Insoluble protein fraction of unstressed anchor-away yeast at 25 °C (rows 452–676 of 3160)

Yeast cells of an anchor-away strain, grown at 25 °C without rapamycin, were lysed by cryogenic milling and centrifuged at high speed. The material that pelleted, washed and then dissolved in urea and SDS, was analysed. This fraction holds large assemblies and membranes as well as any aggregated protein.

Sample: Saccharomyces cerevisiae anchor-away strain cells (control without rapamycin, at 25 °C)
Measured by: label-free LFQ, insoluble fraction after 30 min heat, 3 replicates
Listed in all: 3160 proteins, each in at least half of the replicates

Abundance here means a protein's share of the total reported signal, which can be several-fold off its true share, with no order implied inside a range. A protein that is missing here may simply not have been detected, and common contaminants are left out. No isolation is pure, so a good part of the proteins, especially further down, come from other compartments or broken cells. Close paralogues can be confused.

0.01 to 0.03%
AAP1 – Alanine/arginine aminopeptidase
ADE57 – Bifunctional purine biosynthetic protein ADE5,7; usual location: cytoplasm
ADE6 – Phosphoribosylformylglycinamidine synthase; usual location: cytoplasm
ALD4 – Potassium-activated aldehyde dehydrogenase, mitochondrial; usual location: mitochondrion
ALG9 – Alpha-1,2-mannosyltransferase ALG9; usual location: endoplasmic reticulum
APA1 – Protein APA1; usual location: cytoplasm and nucleus
APE2 – Aminopeptidase 2, mitochondrial; usual location: periplasm and cytoplasm
APT1 – Adenine phosphoribosyltransferase 1; usual location: cytoplasm and nucleus
ARC1 – tRNA-aminoacylation cofactor ARC1; usual location: cytoplasm
ARO4 – Phospho-2-dehydro-3-deoxyheptonate aldolase, tyrosine-inhibited
ARO8 – Aromatic/aminoadipate aminotransferase 1; usual location: cytoplasm
ATP15 – ATP synthase subunit epsilon, mitochondrial; usual location: mitochondrion
ATP17 – ATP synthase subunit f, mitochondrial; usual location: mitochondrion
ATP20 – ATP synthase subunit g, mitochondrial; usual location: mitochondrion
BAT1 – Branched-chain-amino-acid aminotransferase, mitochondrial; usual location: mitochondrion
BMS1 – Ribosome biogenesis protein BMS1; usual location: cytoplasm and nucleus
BRE1 – E3 ubiquitin-protein ligase BRE1; usual location: nucleus
CAM1 – Elongation factor 1-gamma 1; usual location: cytoplasm and nucleus
CCT5 – T-complex protein 1 subunit epsilon; usual location: cytoplasm
CDC12 – Cell division control protein 12; usual location: membrane and bud neck
CDC3 – Cell division control protein 3; usual location: membrane and bud neck
CDC39 – General negative regulator of transcription subunit 1; usual location: cytoplasm and nucleus
CIR2 – Probable electron transfer flavoprotein-ubiquinone oxidoreductase, mitochondrial; usual location: mitochondrion
CIT1 – Citrate synthase, mitochondrial; usual location: mitochondrion
CMD1 – Calmodulin; usual location: cytoplasm and cytoskeleton
COF1 – Cofilin; usual location: cytoplasm and cytoskeleton
COX5A – Cytochrome c oxidase subunit 5A, mitochondrial; usual location: mitochondrion
CPR6 – Peptidyl-prolyl cis-trans isomerase CPR6; usual location: cytoplasm
CRM1 – Exportin-1; usual location: nucleus and cytoplasm
CRP1 – Cruciform DNA-recognizing protein 1
CTR1 – Copper transport protein CTR1; usual location: cell membrane
DBP5 – ATP-dependent RNA helicase DBP5; usual location: cytoplasm and nucleus
DBP9 – ATP-dependent RNA helicase DBP9; usual location: nucleus and nucleolus
DEF1 – RNA polymerase II degradation factor 1; usual location: cytoplasm and nucleus
DHH1 – ATP-dependent RNA helicase DHH1; usual location: cytoplasm and p-body
DIP2 – U3 small nucleolar RNA-associated protein 12; usual location: nucleus and nucleolus
DLD1 – D-lactate dehydrogenase [cytochrome] 1, mitochondrial; usual location: mitochondrion
DPL1 – Sphingosine-1-phosphate lyase; usual location: endoplasmic reticulum
DRS1 – ATP-dependent RNA helicase DRS1; usual location: nucleus and nucleolus
DUG1 – Cys-Gly metallodipeptidase DUG1; usual location: cytoplasm and mitochondrion
ECM1 – Shuttling pre-60S factor ECM1; usual location: nucleus and nucleolus
EIS1 – Eisosome protein 1; usual location: cytoplasmic granule and cell membrane
ELO3 – Fatty acid elongase 3; usual location: endoplasmic reticulum
EMG1 – Ribosomal RNA small subunit methyltransferase NEP1; usual location: nucleus and nucleolus
EMP70 – Transmembrane 9 superfamily member 1; usual location: endosome membrane and vacuole
ENA5/ENA2 – Sodium/potassium exporting P-type ATPase 5; usual location: cell membrane
ENO1 – Enolase 1; usual location: cytoplasm
ENP1 – Essential nuclear protein 1; usual location: cytoplasm and nucleus
ERG25 – C-4 methylsterol oxidase ERG25; usual location: endoplasmic reticulum
ERG3 – Delta(7)-sterol 5(6)-desaturase ERG3; usual location: endoplasmic reticulum
ERO1 – Endoplasmic oxidoreductin-1; usual location: endoplasmic reticulum
ERP2 – Protein ERP2; usual location: endoplasmic reticulum
FRE7 – Ferric/cupric reductase transmembrane component 7; usual location: cell membrane
FSF1 – Sideroflexin FSF1; usual location: mitochondrion
GAS3 – Probable 1,3-beta-glucanosyltransferase GAS3; usual location: secreted and cell wall
GET3 – ATPase GET3; usual location: cytoplasm and endoplasmic reticulum
GFA1 – Glutamine--fructose-6-phosphate aminotransferase [isomerizing]
GIS2 – Zinc finger protein GIS2; usual location: cytoplasm
GNP1 – High-affinity glutamine permease; usual location: mitochondrion
GOS1 – Golgi SNAP receptor complex member 1; usual location: Golgi
GPA1 – Guanine nucleotide-binding protein alpha-1 subunit; usual location: cell membrane and endosome membrane
GPD1 – Glycerol-3-phosphate dehydrogenase [NAD(+)] 1; usual location: cytoplasm and peroxisome
GPD2 – Glycerol-3-phosphate dehydrogenase [NAD(+)] 2, mitochondrial; usual location: cytoplasm and mitochondrion
HCA4 – ATP-dependent RNA helicase HCA4; usual location: nucleus and nucleolus
HEH2 – Inner nuclear membrane protein HEH2; usual location: nucleus
HFD1 – Fatty aldehyde dehydrogenase HFD1; usual location: lipid droplet and mitochondrion
HSP10 – 10 kDa heat shock protein, mitochondrial; usual location: mitochondrion
HTS1 – Histidine--tRNA ligase, mitochondrial; usual location: cytoplasm and mitochondrion
HXK1 – Hexokinase-1
HXT2 – High-affinity glucose transporter HXT2; usual location: membrane
IDH2 – Isocitrate dehydrogenase [NAD] subunit 2, mitochondrial; usual location: mitochondrion
IFA38 – Very-long-chain 3-oxoacyl-CoA reductase; usual location: endoplasmic reticulum
ILV1 – Threonine dehydratase, mitochondrial; usual location: mitochondrion
IMP4 – U3 small nucleolar ribonucleoprotein protein IMP4; usual location: nucleus and nucleolus
IPI3 – Pre-rRNA-processing protein IPI3; usual location: nucleus
KES1 – Oxysterol-binding protein homolog 4; usual location: cytoplasm and Golgi
KGD2 – Dihydrolipoyllysine-residue succinyltransferase component of 2-oxoglutarate dehydrogenase complex, mitochondrial; usual location: mitochondrion
KRE6 – Beta-glucan synthesis-associated protein KRE6; usual location: Golgi
KRI1 – Protein KRI1; usual location: nucleus and nucleolus
KRR1 – KRR1 small subunit processome component; usual location: nucleus and nucleolus
LCB1 – Serine palmitoyltransferase 1; usual location: cytoplasm and endoplasmic reticulum
LEU1 – 3-isopropylmalate dehydratase
LEU4 – 2-isopropylmalate synthase; usual location: cytoplasm and mitochondrion
LIA1 – Deoxyhypusine hydroxylase; usual location: cytoplasm and nucleus
LOC1 – 60S ribosomal subunit assembly/export protein LOC1; usual location: nucleus and nucleolus
LSG1 – Large subunit GTPase 1; usual location: cytoplasm
MAK11 – Protein MAK11; usual location: nucleus and nucleolus
MAK16 – Protein MAK16; usual location: nucleus
MAK5 – ATP-dependent RNA helicase MAK5; usual location: nucleus and nucleolus
MDH1 – Malate dehydrogenase, mitochondrial; usual location: mitochondrion
MDH3 – Malate dehydrogenase, peroxisomal; usual location: peroxisome
MMF1 – Protein MMF1, mitochondrial; usual location: mitochondrion
MNN1 – Alpha-1,3-mannosyltransferase MNN1; usual location: Golgi
MNN11 – Probable alpha-1,6-mannosyltransferase MNN11; usual location: Golgi
MRD1 – Multiple RNA-binding domain-containing protein 1; usual location: nucleus
MSC1 – Meiotic sister chromatid recombination protein 1
MSS116 – ATP-dependent RNA helicase MSS116, mitochondrial; usual location: mitochondrion
MVD1 – Diphosphomevalonate decarboxylase
NAM7 – ATP-dependent helicase NAM7; usual location: cytoplasm
NAP1 – Nucleosome assembly protein; usual location: cytoplasm and nucleus
NHP2 – H/ACA ribonucleoprotein complex subunit NHP2; usual location: nucleus and nucleolus
NIC96 – Nucleoporin NIC96; usual location: nucleus and nuclear pore complex
NIP7 – 60S ribosome subunit biogenesis protein NIP7; usual location: cytoplasm and nucleus
NOP13 – Nucleolar protein 13; usual location: nucleus and nucleolus
NOP16 – Nucleolar protein 16; usual location: nucleus and nucleolus
NSP1 – Nucleoporin NSP1; usual location: nucleus and nuclear pore complex
NUC1 – Mitochondrial nuclease; usual location: mitochondrion
NUP157 – Nucleoporin NUP157; usual location: nucleus and nuclear pore complex
NUP170 – Nucleoporin NUP170; usual location: nucleus and nuclear pore complex
OAC1 – Mitochondrial oxaloacetate transport protein; usual location: mitochondrion
OST1 – Dolichyl-diphosphooligosaccharide--protein glycosyltransferase subunit 1; usual location: endoplasmic reticulum
OYE2 – NADPH dehydrogenase 2; usual location: cytoplasm and nucleus
PBP1 – PAB1-binding protein 1; usual location: cytoplasm and nucleus
PBP4 – Protein PBP4; usual location: cytoplasm and nucleus
PCS60 – Oxalate--CoA ligase; usual location: peroxisome
PDR12 – ATP-dependent permease PDR12; usual location: cell membrane
PEP4 – Saccharopepsin; usual location: vacuole
PEX11 – Peroxisomal membrane protein PMP27; usual location: peroxisome
PGA2 – Processing of GAS1 and ALP protein 2; usual location: endoplasmic reticulum and nucleus
PHB2 – Prohibitin-2; usual location: mitochondrion
PLB1 – Lysophospholipase 1; usual location: cell membrane
PMR1 – Calcium-transporting ATPase 1; usual location: Golgi
PRE5 – Proteasome subunit alpha type-6; usual location: cytoplasm and nucleus
PRS3 – Ribose-phosphate pyrophosphokinase 3; usual location: cytoplasm
PSG1 – PMA1 stabilization in the Golgi protein 1; usual location: Golgi and cytoplasmic vesicle
PUB1 – Nuclear and cytoplasmic polyadenylated RNA-binding protein PUB1; usual location: cytoplasm and nucleus
PWP2 – Periodic tryptophan protein 2; usual location: nucleus and nucleolus
RAS2 – Ras-like protein 2; usual location: cell membrane
RHO3 – GTP-binding protein RHO3; usual location: cell membrane
RIX1 – Pre-rRNA-processing protein RIX1; usual location: nucleus
RLP24 – Ribosome biogenesis protein RLP24; usual location: cytoplasm and nucleus
RNA1 – Ran GTPase-activating protein 1; usual location: cytoplasm
RNR2 – Ribonucleoside-diphosphate reductase small chain 1; usual location: nucleus
RPA34 – DNA-directed RNA polymerase I subunit RPA34; usual location: nucleus and nucleolus
RPA43 – DNA-directed RNA polymerase I subunit RPA43; usual location: nucleus and nucleolus
RPC19 – DNA-directed RNA polymerases I and III subunit RPAC2; usual location: nucleus and nucleolus
RPF1 – Ribosome production factor 1; usual location: nucleus and nucleolus
RPL24B – Large ribosomal subunit protein eL24B; usual location: cytoplasm
RPL37A – Large ribosomal subunit protein eL37A; usual location: cytoplasm
RPN1 – 26S proteasome regulatory subunit RPN1
RPN7 – 26S proteasome regulatory subunit RPN7; usual location: nucleus
RPO21 – DNA-directed RNA polymerase II subunit RPB1; usual location: nucleus
RPP1A – Large ribosomal subunit protein P1A; usual location: cytoplasm
RPT1 – 26S proteasome regulatory subunit 7 homolog; usual location: cytoplasm and nucleus
RPT3 – 26S proteasome regulatory subunit 6B homolog; usual location: cytoplasm and nucleus
RPT6 – 26S proteasome regulatory subunit 8 homolog; usual location: cytoplasm and nucleus
RRP9 – Ribosomal RNA-processing protein 9; usual location: nucleus and nucleolus
RSC8 – Chromatin structure-remodeling complex protein RSC8; usual location: nucleus
RSP5 – E3 ubiquitin-protein ligase RSP5; usual location: cytoplasm and nucleus
RTN2 – Reticulon-like protein 2; usual location: endoplasmic reticulum
RVB1 – RuvB-like protein 1; usual location: nucleus
RVB2 – RuvB-like protein 2; usual location: nucleus and nucleoplasm
RVS161 – Reduced viability upon starvation protein 161; usual location: cytoplasm and cytoskeleton
SAC6 – Fimbrin
SCL1 – Proteasome subunit alpha type-1; usual location: cytoplasm and nucleus
SCS7 – Ceramide very long chain fatty acid hydroxylase SCS7; usual location: endoplasmic reticulum
SDH1 – Succinate dehydrogenase [ubiquinone] flavoprotein subunit, mitochondrial; usual location: mitochondrion
SDH2 – Succinate dehydrogenase [ubiquinone] iron-sulfur subunit, mitochondrial; usual location: mitochondrion
SEC14 – SEC14 cytosolic factor; usual location: Golgi and cytoplasm
SEC31 – Protein transport protein SEC31; usual location: cytoplasmic vesicle and copii-coated vesicle membrane
SEC61 – Protein transport protein SEC61; usual location: endoplasmic reticulum
SEY1 – Protein SEY1; usual location: endoplasmic reticulum
SFB3 – SED5-binding protein 3; usual location: cytoplasm and Golgi
SGT2 – Small glutamine-rich tetratricopeptide repeat-containing protein 2; usual location: cytoplasm
SLC1 – 1-acyl-sn-glycerol-3-phosphate acyltransferase; usual location: lipid droplet
SLY1 – Protein SLY1; usual location: cytoplasm and membrane
SOD1 – Superoxide dismutase [Cu-Zn]; usual location: cytoplasm and mitochondrion
SOF1 – Protein SOF1; usual location: nucleus and nucleolus
SPT5 – Transcription elongation factor SPT5; usual location: nucleus and mitochondrion
SRP1 – Importin subunit alpha; usual location: cytoplasm and perinuclear region
SRP40 – Suppressor protein SRP40
SRP68 – Signal recognition particle subunit SRP68; usual location: cytoplasm and nucleus
SRP72 – Signal recognition particle subunit SRP72; usual location: cytoplasm and endoplasmic reticulum
SSB2 – Ribosome-associated molecular chaperone SSB2; usual location: cytoplasm
SSD1 – Protein SSD1
STT3 – Dolichyl-diphosphooligosaccharide--protein glycosyltransferase subunit STT3; usual location: endoplasmic reticulum
SUB2 – ATP-dependent RNA helicase SUB2; usual location: nucleus
SUR7 – Protein SUR7; usual location: cell membrane
SYP1 – Suppressor of yeast profilin deletion; usual location: bud neck
TCB1 – Tricalbin-1; usual location: cell membrane and endoplasmic reticulum
TCD2 – tRNA threonylcarbamoyladenosine dehydratase 2; usual location: mitochondrion
TIF11 – Eukaryotic translation initiation factor 1A
TIM23 – Mitochondrial import inner membrane translocase subunit TIM23; usual location: mitochondrion
TIM50 – Mitochondrial import inner membrane translocase subunit TIM50; usual location: mitochondrion
TMA46 – Translation machinery-associated protein 46; usual location: cytoplasm
TMA7 – Translation machinery-associated protein 7; usual location: cytoplasm and nucleus
TOM20 – Mitochondrial import receptor subunit TOM20; usual location: mitochondrion
TOM22 – Mitochondrial import receptor subunit TOM22; usual location: mitochondrion
TRM1 – tRNA (guanine(26)-N(2))-dimethyltransferase, mitochondrial; usual location: mitochondrion and nucleus
TRP5 – Tryptophan synthase
TRR1 – Thioredoxin reductase 1; usual location: cytoplasm and mitochondrion
TUB1 – Tubulin alpha-1 chain; usual location: cytoplasm and cytoskeleton
TY2B-C – Transposon Ty2-C Gag-Pol polyprotein; usual location: cytoplasm and nucleus
TYS1 – Tyrosine--tRNA ligase, cytoplasmic; usual location: cytoplasm and nucleus
TYW1 – S-adenosyl-L-methionine-dependent tRNA 4-demethylwyosine synthase; usual location: endoplasmic reticulum
URA5 – Orotate phosphoribosyltransferase 1
URA7 – CTP synthase 1
URB1 – Nucleolar pre-ribosomal-associated protein 1; usual location: nucleus and nucleolus
UTP13 – U3 small nucleolar RNA-associated protein 13; usual location: nucleus and nucleolus
UTP15 – U3 small nucleolar RNA-associated protein 15; usual location: nucleus and nucleolus
UTP20 – U3 small nucleolar RNA-associated protein 20; usual location: cytoplasm and nucleus
UTP21 – U3 small nucleolar RNA-associated protein 21; usual location: nucleus and nucleolus
UTP6 – U3 small nucleolar RNA-associated protein 6; usual location: nucleus and nucleolus
UTP7 – U3 small nucleolar RNA-associated protein 7; usual location: nucleus and nucleolus
UTP9 – U3 small nucleolar RNA-associated protein 9; usual location: nucleus and nucleolus
VMA5 – V-type proton ATPase subunit C; usual location: vacuole
VPS21 – Vacuolar protein sorting-associated protein 21; usual location: endosome membrane and mitochondrion
WRS1 – Tryptophan--tRNA ligase, cytoplasmic; usual location: cytoplasm
XRN1 – 5'-3' exoribonuclease 1; usual location: cytoplasm and perinuclear region
YCK2 – Casein kinase I homolog 2; usual location: cell membrane
YCR087C-A – UPF0743 protein YCR087C-A; usual location: nucleus and nucleolus
YDL124W – NADPH-dependent alpha-keto amide reductase; usual location: cytoplasm and nucleus
YDR115W – Large ribosomal subunit protein bL34m; usual location: mitochondrion
YER156C – MYG1 protein YER156C
YET1 – Endoplasmic reticulum transmembrane protein 1; usual location: endoplasmic reticulum
YET3 – Endoplasmic reticulum transmembrane protein 3; usual location: endoplasmic reticulum
YHM2 – Citrate/oxoglutarate carrier protein; usual location: mitochondrion
YIP3 – Prenylated Rab acceptor 1; usual location: Golgi and peroxisome
YKT6 – Synaptobrevin homolog YKT6; usual location: cell membrane
YLR413W – Cell membrane protein YLR413W; usual location: cell membrane
YMC2 – Carrier protein YMC2, mitochondrial; usual location: mitochondrion
YME1 – Mitochondrial inner membrane i-AAA protease supercomplex subunit YME1; usual location: mitochondrion
YMR124W – Uncharacterized protein YMR124W
YPT52 – GTP-binding protein YPT52; usual location: cell membrane and endoplasmic reticulum
YPT7 – Ypt/Rab-type GTPase YPT7; usual location: late endosome and vacuole